## SP6 (Transcription factor Sp6), Homo sapiens

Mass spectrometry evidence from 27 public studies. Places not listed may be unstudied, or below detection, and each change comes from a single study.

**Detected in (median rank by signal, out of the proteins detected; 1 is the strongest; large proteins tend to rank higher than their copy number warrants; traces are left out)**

• mammary xenograft tumor (Homo sapiens with Mus musculus) — #2100 of 8300 (1 study)
• choroid plexus organoids — #2500 of 6300 (1 study)
• trophoblast stem cells — #2500 of 5200 (2 studies, 2500 to 2600)
• BeWo b30 cells — #2300 of 4000 (1 study)
• Merkel cell carcinoma xenograft tumor (Homo sapiens with Mus musculus) — #4300 of 11000 (1 study)
• embryoid bodies — #4100 of 8900 (1 study)
• GP2d cells — #4000 of 6700 (1 study)
• Caco-2 cells — #4400 of 7400 (1 study)
• Caco-2 cells (Homo sapiens with Severe acute respiratory syndrome coronavirus 2) — #4700 of 7400 (1 study)
• MDA-MB-468 cells — #5800 of 11000 (1 study)
• colon organoids — #4700 of 6800 (1 study)
• HCT116 cells — #5200 of 7400 (1 study)
• SW1463 cells — #5900 of 8600 (1 study)
• 1321N1 cells — #7200 of 11000 (1 study)

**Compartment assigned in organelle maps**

• nucleus — NCI-H1568 cells, NCI-H1975 cells, NCI-H2009 cells

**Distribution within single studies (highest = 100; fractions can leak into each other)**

• urinary tract cancer cells 100, breast cancer cell lines 68, large intestine cancer cell lines 57, stomach cancer cell lines 37, down to soft tissue cancer cell lines 16
• HCC1187 cells 100, HCC1937 cells 43, HCC1954 cells 37, SK-BR-3 cells 35, down to BT-549 cells 17
• HCC38 cells 100, HCC1143 cells 63, SUM149PT cells 30, T47D cells 29, down to CAL-51 cells 16
• HCC1937 cells 100, SUM185PE cells 75, MDA-MB-468 cells 59, MDA-MB-453 cells 56, down to MDA-MB-231 cells 26
• embryoid bodies 100, foreskin fibroblasts 23, embryonic stem cells 19

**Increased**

• covalent PIN1 inhibitor CL41 vs DMSO [cultured human cells]: 2x (n=2)
• covalent PIN1 inhibitor CL71 vs DMSO [cultured human cells]: 1.5x (n=2)
• embryoid body differentiation vs undifferentiated stem cells [embryoid bodies differentiated from human HS980 embryonic stem cells vs human HS980 embryonic stem cells]: 5x (n=3)
• day 7 vs day 0 of differentiation [human imBMEP-A immortalized bone marrow erythroid progenitor cells]: quantified only in Day 7 (n=8)
• CDS2 knockout vs control sgRNA [human K562 leukemia cells]: 2x (n=4)
• squamous cell carcinoma vs adenocarcinoma [early-stage non-small cell lung cancer tumours]: 1.5x (n=32)
• large cell neuroendocrine carcinoma vs adenocarcinoma [early-stage non-small cell lung cancer tumours]: 2.1x (n=10)
• RMC-7977 (168 h) vs DMSO [human PANC-1 pancreatic cancer cells]: quantified only in RASi 168 h (n=3)
• 10-fold excess cysteine vs complete medium (24 h) [human SKBR3 cells]: 1.6x (n=3)
• acidic pH 6.4 vs pH 7.4, both in hypoxia [human SW1222 colorectal cancer cells]: 2.9x (n=3)

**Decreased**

• WEHI-092 (10 µM, 6 h) vs DMSO [human DLD-1 colorectal cancer cells]: 1.6x (n=5)
• WEHI-092 (6 h) vs DMSO [human DLD-1 colorectal adenocarcinoma cells]: 1.6x (n=5)
• SW620 vs SW480 cells [human SW620 colorectal adenocarcinoma cells vs human SW480 colorectal adenocarcinoma cells]: 1.5x (n=3)

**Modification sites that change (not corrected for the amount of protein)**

• S20 phosphorylation (Q3SY56): LB-100 (4 µM, 12 h) vs untreated [human SW-480 colorectal adenocarcinoma cells]: 1.6x lower (n=4)
• S205 phosphorylation (Q3SY56): 10% serum (10 min) vs untreated [human HaCaT cells]: 3.5x higher (n=4)